Sus scrofa PTPA (Serine/threonine-protein phosphatase 2A activator)

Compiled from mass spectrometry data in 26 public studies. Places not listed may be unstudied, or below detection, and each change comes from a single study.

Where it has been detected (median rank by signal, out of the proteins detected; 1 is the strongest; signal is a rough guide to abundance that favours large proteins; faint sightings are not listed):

• pituitary gland  no. 660 of 6400 (1 study)
• caudate nucleus  no. 720 of 5100 (1 study)
• lung  no. 740 of 4600 (1 study)
• cerebral cortex  no. 780 of 4600 (1 study)
• skeletal muscle  no. 650 of 3000 (1 study)
• liver  no. 990 of 5600 (1 study)
• sperm  no. 580 of 1800 (1 study)
• pancreatic ductal organoids  no. 1300 of 8300 (1 study)
• sperm  no. 630 of 1700 (1 study)
• longissimus dorsi muscle  no. 1200 of 5100 (1 study)
• proximal colon  no. 1200 of 3500 (1 study)
• distal colon  no. 1100 of 3200 (1 study)
• left ventricle  no. 1400 of 5000 (1 study)
• duodenum  no. 1300 of 3500 (1 study)
• lung  no. 1400 of 4200 (2 studies, 1200 to 1600)
• right ventricle  no. 1600 of 5000 (1 study)
• kidney  no. 1300 of 3300 (1 study)
• right atrium  no. 1600 of 5200 (1 study)
• lung lower lobe  no. 1300 of 3200 (1 study)
• left atrium  no. 1600 of 5200 (1 study)
• airway leukocytes  no. 1200 of 2400 (1 study)
• endometrium  no. 1700 of 5100 (1 study)
• vocal fold  no. 960 of 1600 (1 study)
• ileum  no. 1400 of 3300 (1 study)
• oocytes  no. 1000 of 1700 (1 study)
• lung upper lobe  no. 1400 of 2900 (1 study)
• jejunum  no. 910 of 1300 (1 study)
• stomach pylorus  no. 1400 of 3000 (1 study)
• jejunum  no. 1600 of 3500 (1 study)
• heart  no. 1400 of 2400 (1 study)
• heart left ventricle  no. 1700 of 3500 (1 study)
• pancreas  no. 2400 of 6500 (2 studies, 1500 to 3200)
• cecum  no. 1800 of 3500 (1 study)
• stomach fundus  no. 1500 of 2400 (1 study)
• granulosa cells  no. 2200 of 3700 (2 studies, 2000 to 2400)
• anterior pituitary cells  no. 3400 of 6400 (1 study)

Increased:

• 6 months vs 0 months old, small-body Lijiang pigs [longissimus dorsi muscle of small-body Lijiang pigs]: 1.6-fold (n=3)